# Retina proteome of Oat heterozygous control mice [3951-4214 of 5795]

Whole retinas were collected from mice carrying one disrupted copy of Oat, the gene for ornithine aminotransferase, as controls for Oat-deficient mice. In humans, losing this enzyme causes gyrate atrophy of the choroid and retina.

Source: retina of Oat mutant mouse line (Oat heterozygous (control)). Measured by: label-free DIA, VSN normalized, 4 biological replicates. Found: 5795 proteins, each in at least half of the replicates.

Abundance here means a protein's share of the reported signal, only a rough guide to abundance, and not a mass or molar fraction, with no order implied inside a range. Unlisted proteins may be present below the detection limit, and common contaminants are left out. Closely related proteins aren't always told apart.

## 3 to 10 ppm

| symbol | protein |
| --- | --- |
| A2m | Alpha-2-macroglobulin-P |
| Acat3 | Acetyl-Coenzyme A acetyltransferase 3 |
| Acbd5 | Acyl-CoA-binding domain-containing protein 5 |
| Acsf2 | Medium-chain acyl-CoA ligase ACSF2, mitochondrial |
| Adck1 | AarF domain-containing protein kinase 1 |
| Agpat5 | 1-acyl-sn-glycerol-3-phosphate acyltransferase epsilon |
| Alg3 | Dol-P-Man:Man(5)GlcNAc(2)-PP-Dol alpha-1,3-mannosyltransferase |
| Anapc5 | Anaphase-promoting complex subunit 5 |
| Anapc7 | Anaphase-promoting complex subunit 7 |
| Ap1s2 | AP-1 complex subunit sigma-2 |
| Apbb1 | Amyloid beta precursor protein binding family B member 1 |
| Arhgap26 | Rho GTPase-activating protein 26 |
| Arhgap32 | Rho GTPase-activating protein 32 |
| Arhgef17 | Rho guanine nucleotide exchange factor 17 |
| Arid4a | AT-rich interactive domain-containing protein 4A |
| Armcx2 | Armadillo repeat-containing X-linked protein 2 |
| Asxl1 | Polycomb group protein ASXL1 |
| Atp2b3 | Calcium-transporting ATPase |
| Avl9 | Late secretory pathway protein AVL9 homolog |
| Bad | Bcl2-associated agonist of cell death |
| Bcar1 | Breast cancer anti-estrogen resistance protein 1 |
| Bcas3 | BCAS3 microtubule associated cell migration factor |
| Bcl2l1 | Bcl-2-like protein 1 |
| Bpgm | Bisphosphoglycerate mutase |
| Brap | BRCA1-associated protein |
| Brd9 | Bromodomain-containing protein 9 |
| Brpf1 | Peregrin |
| Ca3 | Carbonic anhydrase 3 |
| Caap1 | Caspase activity and apoptosis inhibitor 1 |
| Cav1 | Caveolin-1 |
| Ccdc136 | Coiled-coil domain-containing protein 136 |
| Ccdc43 | Coiled-coil domain-containing protein 43 |
| Ccm2 | Cerebral cavernous malformations protein 2 homolog |
| Ccnl1 | Cyclin-L1 |
| Ccnt1 | Cyclin-T1 |
| Cdk13 | Cyclin-dependent kinase 13 |
| Celsr3 | Cadherin EGF LAG seven-pass G-type receptor 3 |
| Cep68 | Centrosomal protein of 68 kDa |
| Chgb | Secretogranin-1 |
| Chmp7 | Charged multivesicular body protein 7 |
| Clk3 | Dual specificity protein kinase CLK3 |
| Clvs1 | Clavesin-1 |
| Cnpy3 | Protein canopy homolog 3 |
| Col18a1 | Collagen alpha-1(XVIII) chain |
| Col2a1 | Collagen alpha-1(II) chain |
| Cpne1 | Copine-1 |
| Crybb2 | Beta-crystallin B2 |
| Cstf2t | Cleavage stimulation factor subunit 2 tau variant |
| Cyld | Ubiquitin carboxyl-terminal hydrolase CYLD |
| Ddx24 | ATP-dependent RNA helicase DDX24 |
| Dennd10 | DENN domain-containing protein 10 |
| Dennd1a | DENN domain-containing protein 1A |
| Dgat1 | Diacylglycerol O-acyltransferase 1 |
| Dhrs4 | Dehydrogenase/reductase SDR family member 4 |
| Dimt1 | Dimethyladenosine transferase |
| Dnajc3 | DnaJ homolog subfamily C member 3 |
| Dpp7 | Dipeptidyl peptidase 2 |
| Dync2li1 | Cytoplasmic dynein 2 light intermediate chain 1 |
| Dyrk1a | Dual specificity tyrosine-phosphorylation-regulated kinase 1A |
| Edc3 | Enhancer of mRNA-decapping protein 3 |
| Efr3a | Protein EFR3 homolog A |
| Efr3b | Protein EFR3 homolog B |
| Elp6 | Elongator complex protein 6 |
| Ep300 | Histone acetyltransferase p300 |
| Epha2 | Ephrin type-A receptor 2 |
| Epha4 | Ephrin type-A receptor 4 |
| Ephb3 | Ephrin type-B receptor 3 |
| Epn1 | Epsin-1 |
| Erbin | Erbin |
| Ercc2 | General transcription and DNA repair factor IIH helicase subunit XPD |
| Erh | Enhancer of rudimentary homolog |
| Exosc3 | Exosome complex component RRP40 |
| Extl2 | Exostosin-like 2 |
| Fads1 | Acyl-CoA (8-3)-desaturase |
| Fah | Fumarylacetoacetase |
| Far1 | Fatty acyl-CoA reductase 1 |
| Fdxr | NADPH:adrenodoxin oxidoreductase, mitochondrial |
| Fga | Fibrinogen alpha chain |
| Fhip1b | FHF complex subunit HOOK-interacting protein 1B |
| Fhip2a | FHF complex subunit HOOK interacting protein 2A |
| Fhit | Bis(5'-adenosyl)-triphosphatase |
| Fn3k | Fructosamine-3-kinase |
| Foxk1 | Forkhead box protein K1 |
| Foxo3 | Forkhead box protein O3 |
| Fut11 | GDP-fucose protein O-fucosyltransferase 4 |
| Gab1 | GRB2-associated-binding protein 1 |
| Gabrg2 | Gamma-aminobutyric acid receptor subunit gamma-2 |
| Gad2 | Glutamate decarboxylase 2 |
| Gigyf1 | GRB10-interacting GYF protein 1 |
| Gle1 | mRNA export factor GLE1 |
| Gne | Bifunctional UDP-N-acetylglucosamine 2-epimerase/N-acetylmannosamine kinase |
| Gng8 | Guanine nucleotide-binding protein G(I)/G(S)/G(O) subunit gamma-8 |
| Gnl2 | Nucleolar GTP-binding protein 2 |
| Golt1b | Vesicle transport protein GOT1B |
| Gramd4 | GRAM domain-containing protein 4 |
| Gspt2 | Eukaryotic peptide chain release factor GTP-binding subunit ERF3B |
| Gstt2 | Glutathione S-transferase theta-2 |
| Hars2 | Histidine--tRNA ligase, mitochondrial |
| Hbs1l | HBS1-like protein |
| Hdac8 | Histone deacetylase 8 |
| Hebp1 | Heme-binding protein 1 |
| Herc3 | Hect domain and RLD 3 |
| Hif1an | Hypoxia-inducible factor 1-alpha inhibitor |
| Hmg20a | High mobility group protein 20A |
| Ift140 | Intraflagellar transport protein 140 homolog |
| Ilvbl | 2-hydroxyacyl-CoA lyase 2 |
| Inpp4a | Inositol polyphosphate-4-phosphatase type I A |
| Inpp5a | Inositol polyphosphate-5-phosphatase A |
| Ints14 | Integrator complex subunit 14 |
| Itga2 | Integrin alpha-2 |
| Kat8 | Histone acetyltransferase KAT8 |
| Kbtbd7 | Kelch repeat and BTB (POZ) domain-containing 7 |
| Kdm5b | Lysine-specific demethylase 5B |
| Kdm6a | Lysine-specific demethylase 6A |
| Khdrbs2 | KH domain-containing, RNA-binding, signal transduction-associated protein 2 |
| Kmt2d | Histone-lysine N-methyltransferase 2D |
| Leo1 | RNA polymerase-associated protein LEO1 |
| Lpcat3 | Lysophospholipid acyltransferase 5 |
| Lsm14b | Protein LSM14 homolog B |
| Lxn | Latexin |
| Magi2 | Membrane-associated guanylate kinase, WW and PDZ domain-containing protein 2 |
| Man2c1 | Alpha-mannosidase 2C1 |
| Mcrs1 | Microspherule protein 1 |
| Med11 | Mediator of RNA polymerase II transcription subunit 11 |
| Med14 | Mediator of RNA polymerase II transcription subunit 14 |
| Med16 | Mediator of RNA polymerase II transcription subunit 16 |
| Meis1 | Homeobox protein Meis1 |
| Mical3 | [F-actin]-monooxygenase MICAL3 |
| Mindy2 | Ubiquitin carboxyl-terminal hydrolase MINDY-2 |
| Mix23 | Protein MIX23 |
| Mmgt1 | ER membrane protein complex subunit 5 |
| Mob2 | MOB kinase activator 2 |
| Mocs2 | Molybdopterin synthase catalytic subunit |
| Mrpl47 | Large ribosomal subunit protein uL29m |
| Mrpl9 | Large ribosomal subunit protein bL9m |
| Mrps7 | Small ribosomal subunit protein uS7m |
| Mta3 | Metastasis-associated protein MTA3 |
| Myadm | Myeloid-associated differentiation marker |
| Nbas | Neuroblastoma-amplified sequence |
| Ncor2 | Nuclear receptor corepressor 2 |
| Ndel1 | Nuclear distribution protein nudE-like 1 |
| Necab1 | N-terminal EF-hand calcium-binding protein 1 |
| Nkrf | NF-kappa-B-repressing factor |
| Nlgn4l | Neuroligin 4-like |
| Nln | Neurolysin, mitochondrial |
| Nol10 | Nucleolar protein 10 |
| Nr3c1 | Glucocorticoid receptor |
| Nt5dc3 | 5'-nucleotidase domain-containing protein 3 |
| Ntmt1 | N-terminal Xaa-Pro-Lys N-methyltransferase 1 |
| Nub1 | NEDD8 ultimate buster 1 |
| Nup37 | Nucleoporin Nup37 |
| Nyap2 | Neuronal tyrosine-phosphorylated phosphoinositide-3-kinase adapter 2 |
| Oscp1 | Protein OSCP1 |
| Otud4 | OTU domain-containing protein 4 |
| Paqr4 | Progestin and adipoQ receptor family member 4 |
| Parn | Poly(A)-specific ribonuclease PARN |
| Pclo | Protein piccolo |
| Pde1c | Dual specificity calcium/calmodulin-dependent 3',5'-cyclic nucleotide phosphodiesterase 1C |
| Pde3a | cGMP-inhibited 3',5'-cyclic phosphodiesterase 3A |
| Pde4dip | Myomegalin |
| Pde6c | Cone cGMP-specific 3',5'-cyclic phosphodiesterase subunit alpha' |
| Phf21a | PHD finger protein 21A |
| Pias3 | E3 SUMO-protein ligase PIAS3 |
| Pigk | GPI-anchor transamidase |
| Pitrm1 | Presequence protease, mitochondrial |
| Plekha1 | Pleckstrin homology domain-containing family A member 1 |
| Plpp2 | Phospholipid phosphatase 2 |
| Pno1 | RNA-binding protein PNO1 |
| Pold1 | DNA polymerase delta catalytic subunit |
| Polr1c | DNA-directed RNA polymerases I and III subunit RPAC1 |
| Ppp1r13b | Apoptosis-stimulating of p53 protein 1 |
| Ppp1r1a | Protein phosphatase 1 regulatory subunit 1A |
| Prkci | Protein kinase C iota type |
| Ptpmt1 | Phosphatidylglycerophosphatase and protein-tyrosine phosphatase 1 |
| Ptpn9 | Tyrosine-protein phosphatase non-receptor type 9 |
| Qsox2 | Sulfhydryl oxidase 2 |
| Rab13 | Ras-related protein Rab-13 |
| Rab3gap1 | Rab3 GTPase-activating protein catalytic subunit |
| Rcor2 | REST corepressor 2 |
| Rdh8 | Retinol dehydrogenase 8 |
| Recql | ATP-dependent DNA helicase Q1 |
| Rela | Transcription factor p65 |
| Renbp | N-acylglucosamine 2-epimerase |
| Retreg2 | Reticulophagy regulator 2 |
| Rexo4 | RNA exonuclease 4 |
| Rfc2 | Replication factor C subunit 2 |
| Rfc3 | Replication factor C subunit 3 |
| Rgs6 | Regulator of G-protein signaling 6 |
| Rilpl1 | RILP-like protein 1 |
| Ring1 | E3 ubiquitin-protein ligase RING1 |
| Robo2 | Roundabout homolog 2 |
| Rufy2 | RUN and FYVE domain-containing protein 2 |
| Rxrb | Retinoic acid receptor RXR-beta |
| S100b | Protein S100-B |
| Safb2 | Scaffold attachment factor B2 |
| Scfd2 | Sec1 family domain-containing protein 2 |
| Scg2 | Secretogranin-2 |
| Scg3 | Secretogranin-3 |
| Scrn3 | Secernin-3 |
| Sdf2 | Stromal cell-derived factor 2 |
| Sec13 | Protein SEC13 homolog |
| Sepsecs | O-phosphoseryl-tRNA(Sec) selenium transferase |
| Sgf29 | SAGA-associated factor 29 |
| Shd | SH2 domain-containing adapter protein D |
| Sike1 | Suppressor of IKBKE 1 |
| Sil1 | Nucleotide exchange factor SIL1 |
| Slc12a6 | Solute carrier family 12 member 6 |
| Slc25a31 | ADP/ATP translocase 4 |
| Slc39a10 | Zinc transporter ZIP10 |
| Slc4a8 | Electroneutral sodium bicarbonate exchanger 1 |
| Slc7a1 | High affinity cationic amino acid transporter 1 |
| Slu7 | Pre-mRNA-splicing factor SLU7 |
| Smarca1 | SWI/SNF-related matrix-associated actin-dependent regulator of chromatin subfamily A member 1 |
| Smdt1 | Essential MCU regulator, mitochondrial |
| Smg1 | Serine/threonine-protein kinase SMG1 |
| Smg9 | Nonsense-mediated mRNA decay factor SMG9 |
| Sorbs1 | Sorbin and SH3 domain-containing protein 1 |
| Sorcs1 | VPS10 domain-containing receptor SorCS1 |
| Sppl2b | Signal peptide peptidase-like 2B |
| Spryd4 | SPRY domain-containing protein 4 |
| Srgap2 | SLIT-ROBO Rho GTPase-activating protein 2 |
| Srp14 | Signal recognition particle 14 kDa protein |
| Stat3 | Signal transducer and activator of transcription 3 |
| Supt7l | STAGA complex 65 subunit gamma |
| Surf6 | Surfeit locus protein 6 |
| Svip | Small VCP/p97-interacting protein |
| Syn3 | Synapsin-3 |
| Syt2 | Synaptotagmin-2 |
| Taf11 | Transcription initiation factor TFIID subunit 11 |
| Taf6 | Transcription initiation factor TFIID subunit 6 |
| Tbc1d10b | TBC1 domain family member 10B |
| Tbc1d8 | TBC1 domain family member 8 |
| Tcf25 | Ribosome quality control complex subunit TCF25 |
| Them6 | Protein THEM6 |
| Tmem9 | Proton-transporting V-type ATPase complex assembly regulator TMEM9 |
| Tmod1 | Tropomodulin-1 |
| Tnfaip8 | Tumor necrosis factor alpha-induced protein 8 |
| Tor2a | Torsin-2A |
| Tpbg | Trophoblast glycoprotein |
| Tpm3 | Tropomyosin alpha-3 chain |
| Trp53i11 | Tumor protein p53-inducible protein 11 |
| Tsc1 | Hamartin |
| Ttn | Titin |
| Ttyh2 | Protein tweety homolog 2 |
| Twf2 | Twinfilin-2 |
| Txn2 | Thioredoxin, mitochondrial |
| Ubr1 | E3 ubiquitin-protein ligase UBR1 |
| Unc45a | Protein unc-45 homolog A |
| Usp12 | Ubiquitin carboxyl-terminal hydrolase 12 |
| Usp48 | Ubiquitin carboxyl-terminal hydrolase 48 |
| Vamp7 | Vesicle-associated membrane protein 7 |
| Vamp8 | Vesicle-associated membrane protein 8 |
| Wac | WW domain-containing adapter protein with coiled-coil |
| Xxylt1 | Xyloside xylosyltransferase 1 |
| Yipf3 | Protein YIPF3 |
| Yju2 | Splicing factor YJU2 |
| Ythdc2 | 3'-5' RNA helicase YTHDC2 |
| Zbtb7a | Zinc finger and BTB domain-containing protein 7A |
| Zcchc8 | Zinc finger CCHC domain-containing protein 8 |
| Zdhhc5 | Palmitoyltransferase ZDHHC5 |
| Zfr2 | Zinc finger RNA-binding protein 2 |
| Znf598 | E3 ubiquitin-protein ligase ZNF598 |
| Zswim8 | Zinc finger SWIM domain-containing protein 8 |
| Zyg11b | Protein zyg-11 homolog B |